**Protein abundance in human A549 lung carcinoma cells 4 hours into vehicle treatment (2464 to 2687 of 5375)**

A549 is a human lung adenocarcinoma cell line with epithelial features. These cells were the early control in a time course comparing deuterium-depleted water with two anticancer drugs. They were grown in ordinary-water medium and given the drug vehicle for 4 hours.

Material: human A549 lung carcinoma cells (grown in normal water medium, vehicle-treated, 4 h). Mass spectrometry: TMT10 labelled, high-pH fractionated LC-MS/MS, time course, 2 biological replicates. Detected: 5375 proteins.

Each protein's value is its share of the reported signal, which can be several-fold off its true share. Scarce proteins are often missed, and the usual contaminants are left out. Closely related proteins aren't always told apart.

gene_name	accession	protein_name	share (ppm)
SEC63	Q9UGP8	Translocation protein SEC63 homolog	94
MGST1	P10620	Microsomal glutathione S-transferase 1	94
PRKAA1	Q13131	5'-AMP-activated protein kinase catalytic subunit alpha-1	94
MRPS15	P82914	Small ribosomal subunit protein uS15m	94
CISD2	Q8N5K1	CDGSH iron-sulfur domain-containing protein 2	94
GET3	O43681	ATPase GET3	94
RFC5	P40937	Replication factor C subunit 5	94
SCARB2	Q14108	Lysosome membrane protein 2	94
FIP1L1	Q6UN15	Pre-mRNA 3'-end-processing factor FIP1	94
MICOS13	Q5XKP0	MICOS complex subunit MIC13	94
MPG	P29372	DNA-3-methyladenine glycosylase	94
GLA	P06280	Alpha-galactosidase A	94
SRPK2	P78362	SRSF protein kinase 2	94
ARMT1	Q9H993	Damage-control phosphatase ARMT1	94
NOL8	Q76FK4	Nucleolar protein 8	94
NSUN5	Q96P11	28S rRNA (cytosine-C(5))-methyltransferase	94
CCZ1/CCZ1B	P86791	Vacuolar fusion protein CCZ1 homolog	93
QRICH1	Q2TAL8	Transcriptional regulator QRICH1	93
OCIAD2	Q56VL3	OCIA domain-containing protein 2	93
OSBPL9	Q96SU4	Oxysterol-binding protein-related protein 9	93
FOXK1	P85037	Forkhead box protein K1	93
RABL6	Q3YEC7	Rab-like protein 6	93
CYP24A1	Q07973	1,25-dihydroxyvitamin D(3) 24-hydroxylase, mitochondrial	93
PHF10	Q8WUB8	PHD finger protein 10	93
VPS33B	Q9H267	Vacuolar protein sorting-associated protein 33B	93
GALM	Q96C23	Galactose mutarotase	93
SHCBP1	Q8NEM2	SHC SH2 domain-binding protein 1	93
BRD3	Q15059	Bromodomain-containing protein 3	93
TBL1XR1	Q9BZK7	F-box-like/WD repeat-containing protein TBL1XR1	93
SUGP1	Q8IWZ8	SURP and G-patch domain-containing protein 1	93
RPRD1B	Q9NQG5	Regulation of nuclear pre-mRNA domain-containing protein 1B	93
NUP50	Q9UKX7	Nuclear pore complex protein Nup50	93
CLU	P10909	Clusterin	93
H3-3A	P84243	Histone H3.3	93
MRPS35	P82673	Small ribosomal subunit protein mS35	92
DUS2	Q9NX74	tRNA-dihydrouridine(20) synthase [NAD(P)+]-like	92
RBM12B	Q8IXT5	RNA-binding protein 12B	92
APPL1	Q9UKG1	DCC-interacting protein 13-alpha	92
HEBP1	Q9NRV9	Heme-binding protein 1	92
TOM1	O60784	Target of Myb1 membrane trafficking protein	92
UTP3	Q9NQZ2	Something about silencing protein 10	92
HDHD5	Q9BXW7	Haloacid dehalogenase-like hydrolase domain-containing 5	92
LANCL2	Q9NS86	LanC-like protein 2	92
GNB1	P62873	Guanine nucleotide-binding protein G(I)/G(S)/G(T) subunit beta-1	92
ATAD2	Q6PL18	ATPase family AAA domain-containing protein 2	92
EXOC3	O60645	Exocyst complex component 3	92
ARPIN	Q7Z6K5	Arpin	91
ADD2	P35612	Beta-adducin	91
SNRPD3	P62318	Small nuclear ribonucleoprotein Sm D3	91
WTAP	Q15007	Pre-mRNA-splicing regulator WTAP	91
ORC5	O43913	Origin recognition complex subunit 5	91
NELFE	P18615	Negative elongation factor E	91
DDB2	Q92466	DNA damage-binding protein 2	91
CDK6	Q00534	Cyclin-dependent kinase 6	91
USP22	Q9UPT9	Ubiquitin carboxyl-terminal hydrolase 22	91
SOD2	P04179	Superoxide dismutase [Mn], mitochondrial	91
TLN2	Q9Y4G6	Talin-2	91
RALA	P11233	Ras-related protein Ral-A	91
ELMOD2	Q8IZ81	ELMO domain-containing protein 2	91
TIMELESS	Q9UNS1	Protein timeless homolog	90
TLE1	Q04724	Transducin-like enhancer protein 1	90
CHCHD4	Q8N4Q1	Mitochondrial intermembrane space import and assembly protein 40	90
SLC27A4	Q6P1M0	Long-chain fatty acid transport protein 4	90
CPT2	P23786	Carnitine O-palmitoyltransferase 2, mitochondrial	90
ASDURF	L0R819	ASNSD1 upstream open reading frame protein	90
PSMB4	P28070	Proteasome subunit beta type-4	90
BUB1B	O60566	Mitotic checkpoint serine/threonine-protein kinase BUB1 beta	90
MRPS18B	Q9Y676	Small ribosomal subunit protein mS40	90
DIS3L2	Q8IYB7	DIS3-like exonuclease 2	90
XAB2	Q9HCS7	Pre-mRNA-splicing factor SYF1	90
MRPS34	P82930	Small ribosomal subunit protein mS34	90
RPS10	P46783	Small ribosomal subunit protein eS10	90
POLR2C	P19387	DNA-directed RNA polymerase II subunit RPB3	90
GNAI1	P63096	Guanine nucleotide-binding protein G(i) subunit alpha-1	90
ANTXR1	Q9H6X2	Anthrax toxin receptor 1	90
ATP6AP1	Q15904	V-type proton ATPase subunit S1	90
ERBIN	Q96RT1	Erbin	90
CEP55	Q53EZ4	Centrosomal protein of 55 kDa	89
TLK2	Q86UE8	Serine/threonine-protein kinase tousled-like 2	89
TIMM13	Q9Y5L4	Mitochondrial import inner membrane translocase subunit Tim13	89
LDLR	P01130	Low-density lipoprotein receptor	89
DBR1	Q9UK59	Lariat debranching enzyme	89
NOA1	Q8NC60	Nitric oxide-associated protein 1	89
CWC22	Q9HCG8	Pre-mRNA-splicing factor CWC22 homolog	89
CCNT1	O60563	Cyclin-T1	89
ZC3H7A	Q8IWR0	Zinc finger CCCH domain-containing protein 7A	89
PRKAG1	P54619	5'-AMP-activated protein kinase subunit gamma-1	89
BPTF	Q12830	Nucleosome-remodeling factor subunit BPTF	89
PPP2R5E	Q16537	Serine/threonine-protein phosphatase 2A 56 kDa regulatory subunit epsilon isoform	89
WBP2	Q969T9	WW domain-binding protein 2	89
TERF2IP	Q9NYB0	Telomeric repeat-binding factor 2-interacting protein 1	88
RRP8	O43159	Ribosomal RNA-processing protein 8	88
CHD1L	Q86WJ1	Chromodomain-helicase-DNA-binding protein 1-like	88
USP36	Q9P275	Ubiquitin carboxyl-terminal hydrolase 36	88
KIFBP	Q96EK5	KIF-binding protein	88
SPCS2	Q15005	Signal peptidase complex subunit 2	88
GNPDA1	P46926	Glucosamine-6-phosphate deaminase 1	88
SNAPC4	Q5SXM2	snRNA-activating protein complex subunit 4	88
SRGAP1	Q7Z6B7	SLIT-ROBO Rho GTPase-activating protein 1	88
CYB5A	P00167	Cytochrome b5	88
CRIP2	P52943	Cysteine-rich protein 2	88
ZFAND6	Q6FIF0	AN1-type zinc finger protein 6	88
RAD23A	P54725	UV excision repair protein RAD23 homolog A	88
MOB1A/MOB1B	Q9H8S9	MOB kinase activator 1A	88
SPRYD4	Q8WW59	SPRY domain-containing protein 4	88
TBC1D10B	Q4KMP7	TBC1 domain family member 10B	88
TXNDC9	O14530	Thioredoxin domain-containing protein 9	88
ASCC1	Q8N9N2	Activating signal cointegrator 1 complex subunit 1	88
LRRC40	Q9H9A6	Leucine-rich repeat-containing protein 40	88
PRC1	O43663	Protein regulator of cytokinesis 1	88
CDK5RAP3	Q96JB5	CDK5 regulatory subunit-associated protein 3	88
MMGT1	Q8N4V1	ER membrane protein complex subunit 5	88
POLR2E	P19388	DNA-directed RNA polymerases I, II, and III subunit RPABC1	87
MT-ATP6	P00846	ATP synthase F(0) complex subunit a	87
CAMSAP2	Q08AD1	Calmodulin-regulated spectrin-associated protein 2	87
EMC3	Q9P0I2	ER membrane protein complex subunit 3	87
SFXN3	Q9BWM7	Sideroflexin-3	87
FIS1	Q9Y3D6	Mitochondrial fission 1 protein	87
ATAD1	Q8NBU5	Outer mitochondrial transmembrane helix translocase	87
EXOSC7	Q15024	Exosome complex component RRP42	87
ATP6V0D1	P61421	V-type proton ATPase subunit d 1	87
PDCD2L	Q9BRP1	Programmed cell death protein 2-like	87
AKT1S1	Q96B36	Proline-rich AKT1 substrate 1	87
WDR5	P61964	WD repeat-containing protein 5	87
PABPN1/BCL2L2	Q86U42	Polyadenylate-binding protein 2	87
BUD31	P41223	Protein BUD31 homolog	86
ARF4	P18085	ADP-ribosylation factor 4	86
UBAC2	Q8NBM4	Ubiquitin-associated domain-containing protein 2	86
SKIC8	Q9GZS3	Superkiller complex protein 8	86
ATP6V0A1	Q93050	V-type proton ATPase 116 kDa subunit a 1	86
ABHD10	Q9NUJ1	Palmitoyl-protein thioesterase ABHD10, mitochondrial	86
NDUFC2/NDUFC2-KCTD14	O95298	NADH dehydrogenase [ubiquinone] 1 subunit C2	86
SCD	O00767	Stearoyl-CoA desaturase	86
STK26	Q9P289	Serine/threonine-protein kinase 26	86
TMED3	Q9Y3Q3	Transmembrane emp24 domain-containing protein 3	86
GOLGA2	Q08379	Golgin subfamily A member 2	86
URB1	O60287	Nucleolar pre-ribosomal-associated protein 1	86
DNAJC1	Q96KC8	DnaJ homolog subfamily C member 1	86
HPF1	Q9NWY4	Histone PARylation factor 1	86
ADD1	P35611	Alpha-adducin	85
RNASEH2A	O75792	Ribonuclease H2 subunit A	85
DNAJC10	Q8IXB1	DnaJ homolog subfamily C member 10	85
MFN2	O95140	Mitofusin-2	85
NUMBL	Q9Y6R0	Numb-like protein	85
VPS35L	Q7Z3J2	VPS35 endosomal protein-sorting factor-like	85
ZWILCH	Q9H900	Protein zwilch homolog	85
FIBP	O43427	Acidic fibroblast growth factor intracellular-binding protein	85
TOLLIP	Q9H0E2	Toll-interacting protein	85
SULT1A1	P50225	Sulfotransferase 1A1	85
PSME4	Q14997	Proteasome activator complex subunit 4	84
RP2	O75695	Protein XRP2	84
PLA2G4A	P47712	Cytosolic phospholipase A2	84
RCL1	Q9Y2P8	RNA 3'-terminal phosphate cyclase-like protein	84
PHF3	Q92576	PHD finger protein 3	84
IPO11	Q9UI26	Importin-11	84
MNAT1	P51948	CDK-activating kinase assembly factor MAT1	84
EXOC1	Q9NV70	Exocyst complex component 1	84
AK4	P27144	Adenylate kinase 4, mitochondrial	84
KNSTRN	Q9Y448	Small kinetochore-associated protein	84
STXBP2	Q15833	Syntaxin-binding protein 2	84
CD47	Q08722	Leukocyte surface antigen CD47	83
C19orf53	Q9UNZ5	Leydig cell tumor 10 kDa protein homolog	83
BOLA3	Q53S33	BolA-like protein 3	83
CNOT2	Q9NZN8	CCR4-NOT transcription complex subunit 2	83
PITHD1	Q9GZP4	PITH domain-containing protein 1	83
UQCRQ	O14949	Cytochrome b-c1 complex subunit 8	83
PPIL3	Q9H2H8	Peptidyl-prolyl cis-trans isomerase-like 3	83
ARL6IP5	O75915	PRA1 family protein 3	83
PLRG1	O43660	Pleiotropic regulator 1	83
CRAT	P43155	Carnitine O-acetyltransferase	83
SLC25A5	P05141	ADP/ATP translocase 2	83
STK3	Q13188	Serine/threonine-protein kinase 3	83
SRP19	P09132	Signal recognition particle 19 kDa protein	83
GGT1	P19440	Glutathione hydrolase 1 proenzyme	83
XRN1	Q8IZH2	5'-3' exoribonuclease 1	83
ZMAT2	Q96NC0	Zinc finger matrin-type protein 2	82
RPL7L1	Q6DKI1	Ribosomal protein uL30-like	82
CUSTOS	Q96C57	Protein CUSTOS	82
GATD3	P0DPI2	Glutamine amidotransferase-like class 1 domain-containing protein 3, mitochondrial	82
PAXX	Q9BUH6	Protein PAXX	81
DAZAP1	Q96EP5	DAZ-associated protein 1	81
RABEP1	Q15276	Rab GTPase-binding effector protein 1	81
PIGS	Q96S52	GPI-anchor transamidase component PIGS	81
FBLIM1	Q8WUP2	Filamin-binding LIM protein 1	81
GAA	P10253	Lysosomal alpha-glucosidase	81
NSMCE2	Q96MF7	E3 SUMO-protein ligase NSE2	81
NOM1	Q5C9Z4	Nucleolar MIF4G domain-containing protein 1	81
MRPL50	Q8N5N7	Large ribosomal subunit protein mL50	81
PDCD10	Q9BUL8	Programmed cell death protein 10	81
DPYSL5	Q9BPU6	Dihydropyrimidinase-related protein 5	81
THOC5	Q13769	THO complex subunit 5	81
KIF1C	O43896	Kinesin-like protein KIF1C	81
LCLAT1	Q6UWP7	Lysocardiolipin acyltransferase 1	81
AKAP9	Q99996	A-kinase anchor protein 9	81
SMARCA2	P51531	SWI/SNF-related matrix-associated actin-dependent regulator of chromatin subfamily A member 2	80
ADAM9	Q13443	Disintegrin and metalloproteinase domain-containing protein 9	80
ACY1	Q03154	Aminoacylase-1	80
FNBP1L	Q5T0N5	Formin-binding protein 1-like	80
LPCAT1	Q8NF37	Lysophosphatidylcholine acyltransferase 1	80
UBQLN2	Q9UHD9	Ubiquilin-2	80
TM9SF4	Q92544	Transmembrane 9 superfamily member 4	80
MICU2	Q8IYU8	Calcium uptake protein 2, mitochondrial	80
METTL2B	Q6P1Q9	tRNA N(3)-cytidine methyltransferase METTL2B	80
ZNF598	Q86UK7	E3 ubiquitin-protein ligase ZNF598	80
JUNB	P17275	Transcription factor JunB	80
PPHLN1	Q8NEY8	Periphilin-1	80
SACS	Q9NZJ4	Sacsin	80
CAGE1	Q8TC20	Cancer-associated gene 1 protein	80
HERC2	O95714	E3 ubiquitin-protein ligase HERC2	80
PVR	P15151	Poliovirus receptor	80
NOP53	Q9NZM5	Ribosome biogenesis protein NOP53	80
JPT1	Q9UK76	Jupiter microtubule associated homolog 1	80
FECH	P22830	Ferrochelatase, mitochondrial	80
CLNS1A	P54105	Methylosome subunit pICln	79
DHX40	Q8IX18	Probable ATP-dependent RNA helicase DHX40	79
ACTR10	Q9NZ32	Actin-related protein 10	79
MAP7D1	Q3KQU3	MAP7 domain-containing protein 1	79
MRI1	Q9BV20	Methylthioribose-1-phosphate isomerase	79
KIF21A	Q7Z4S6	Kinesin-like protein KIF21A	79
GFPT2	O94808	Glutamine--fructose-6-phosphate aminotransferase [isomerizing] 2	79
SCRN2	Q96FV2	Secernin-2	79
DIAPH2	O60879	Protein diaphanous homolog 2	79
PTPN2	P17706	Tyrosine-protein phosphatase non-receptor type 2	79
LIN7C	Q9NUP9	Protein lin-7 homolog C	79